## Danio rerio mccc1 (Methylcrotonoyl-CoA carboxylase subunit alpha, mitochondrial)

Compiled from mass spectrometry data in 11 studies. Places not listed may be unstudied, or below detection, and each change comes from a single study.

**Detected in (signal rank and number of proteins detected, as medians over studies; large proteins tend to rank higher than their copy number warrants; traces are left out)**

* ventricle; rank 190 of 5000 (1 study)
* atrium; rank 230 of 5300 (1 study)
* larval trunk; rank 260 of 5700 (1 study)
* liver; rank 510 of 5200 (1 study)
* heart atrium; rank 210 of 830 (1 study)
* heart; rank 260 of 1200 (1 study)
* sperm; rank 580 of 4700 (1 study)
* embryo; rank 540 of 3800 (1 study)
* heart ventricle; rank 220 of 440 (1 study)
* larva; rank 1000 of 6000 (1 study)
* PAC2 cells; rank 2100 of 6400 (1 study)
* eye; rank 1500 of 2700 (1 study)

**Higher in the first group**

* day 28 (late stationary phase) vs day 4 (early exponential phase), in zebrafish PAC2 embryonic cell line cultured cells: 1.8-fold (n=3)
* day 18 (early stationary phase) vs day 7 (mid-exponential phase), in zebrafish PAC2 embryonic cell line cultured cells: 1.7-fold (n=3)